== Plxnb2 (Plexin B2) in Rattus norvegicus ==

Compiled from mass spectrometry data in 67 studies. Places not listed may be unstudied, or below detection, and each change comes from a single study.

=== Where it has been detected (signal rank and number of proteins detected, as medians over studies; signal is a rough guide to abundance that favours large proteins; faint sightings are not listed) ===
biotube graft	no. 140 of 1600 (1 study)
neurointermediate lobe of pituitary	no. 300 of 7400 (2 studies, 220 to 390)
R28 cells	no. 370 of 4200 (1 study)
cardiomyocytes	no. 500 of 4000 (3 studies, 360 to 720)
cardiac fibroblasts	no. 420 of 2800 (1 study)
astrocytes	no. 490 of 3700 (1 study)
NR8383 cells	no. 660 of 6000 (1 study)
cardiomyocyte-neuron co-culture	no. 450 of 2500 (1 study)
nucleus accumbens	no. 740 of 5900 (2 studies, 340 to 1100)
cultured neuronal cells	no. 820 of 6300 (1 study)
INS-1 cells	no. 830 of 5000 (1 study)
cerebrospinal fluid	no. 320 of 730 (2 studies, 230 to 410)
cortical neurons	no. 820 of 4700 (1 study)
intestinal fluid	no. 300 of 480 (1 study)
Sertoli cells	no. 1000 of 4400 (1 study)
bone marrow mesenchymal stromal cells	no. 1400 of 7300 (1 study)
glomerulus	no. 1300 of 6200 (1 study)
atrial cardiomyocytes	no. 1100 of 4400 (1 study)
prostate	no. 1100 of 3900 (1 study)
primitive heart tube	no. 1600 of 7100 (1 study)
submandibular gland	no. 1300 of 4700 (1 study)
right atrium	no. 1400 of 5700 (1 study)
heart primordium	no. 1600 of 7200 (1 study)
INS-1E cells	no. 1500 of 6300 (2 studies, 1000 to 2000)
left atrium	no. 1500 of 5600 (1 study)
left ventricle	no. 1500 of 5400 (1 study)
right ventricle	no. 1500 of 5300 (1 study)
medial prefrontal cortex	no. 1400 of 4500 (1 study)
spinal cord	no. 1700 of 6700 (2 studies, 1200 to 2200)
kidney	no. 1700 of 6200 (4 studies, 660 to 1700)
frontal cortex	no. 1600 of 5800 (2 studies, 910 to 2300)
lung	no. 1900 of 7600 (2 studies, 1700 to 2100)
liver	no. 1400 of 3900 (6 studies, 510 to 2000)
medial amygdala	no. 1600 of 4500 (1 study)
kidney tubules	no. 2000 of 5900 (1 study)
hippocampus	no. 2000 of 5200 (6 studies, 1400 to 3300)
heart left ventricle	no. 1600 of 3300 (1 study)
oligodendrocyte precursor cells	no. 1700 of 3400 (1 study)
urine	no. 1300 of 1900 (1 study)
cochlea	no. 1300 of 2000 (1 study)
trigeminal ganglion	no. 2100 of 4800 (1 study)
cerebellum molecular layer	no. 2300 of 5100 (1 study)
skeletal muscle	no. 1900 of 3400 (1 study)
PC12 cells	no. 2000 of 3600 (1 study)
brain	no. 2100 of 3900 (3 studies, 1800 to 2800)
heart	no. 2500 of 4600 (5 studies, 1000 to 2900)
cerebellar white matter	no. 2900 of 4900 (1 study)
testis	no. 3400 of 5600 (1 study)

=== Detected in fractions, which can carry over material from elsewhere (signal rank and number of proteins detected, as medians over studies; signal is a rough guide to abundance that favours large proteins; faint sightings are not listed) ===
L6 myoblasts, membranes	no. 71 of 6200 (1 study)
cortical neurons, cell surface	no. 120 of 830 (1 study)
frontal cortex, synaptosomes	no. 680 of 6700 (1 study)
cardiomyocytes, membranes and myofilaments	no. 350 of 1500 (1 study)
right ventricle, mitochondria	no. 470 of 2500 (1 study)
hippocampus, synaptoneurosomes	no. 770 of 3800 (1 study)
INS-1E cells, nucleus	no. 1400 of 9300 (1 study)
INS-1E cells, membranes	no. 1800 of 9300 (1 study)

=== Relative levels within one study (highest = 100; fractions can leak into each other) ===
kidney 100, lung 93, skeletal muscle 72, testis 34
microvascular fragment spheroids 100, tumor cell spheroids 56, angiotumoroids 50
fractions of INS-1E cells: nucleus 100, membranes 50, whole 44, cytoplasm 4

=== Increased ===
right cerebral cortex of adult rats | MCAO with 14 days reperfusion vs sham | 1.8× (n=4)
hippocampus of 8.5-month-old male rats | NHE6 knockout vs wild type | 1.5× (n=7)

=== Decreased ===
angiotumoroids of primary rat breast tumor cells co-cultured with adipose-derived microvascular fragments in low-attachment culture vs spheroids of rat adipose-derived microvascular fragments grown in low-attachment culture | angiotumoroid (tumor cells plus microvascular fragments) vs microvascular fragment spheroid | 2× (n=4)
membrane-enriched fraction of rat L6 myoblast cell line differentiated into myotubes | 3 days of differentiation vs undifferentiated myoblasts | 1.4× (n=3)
membrane-enriched fraction of rat L6 myoblast cell line differentiated into myotubes | 7-day myotubes vs undifferentiated myoblasts | 1.4× (n=3)

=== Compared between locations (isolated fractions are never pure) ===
Rattus norvegicus INS-1E cells | cytoplasm vs total lysate | 14× lower (n=3)
Rattus norvegicus INS-1E cells | nucleus vs total lysate | 2× higher (n=3)
Rattus norvegicus | tubules vs glomeruli, after ex vivo perifusion | 1.9× lower (n=3)
Rattus norvegicus | testis vs kidney | 2.9× lower (n=4)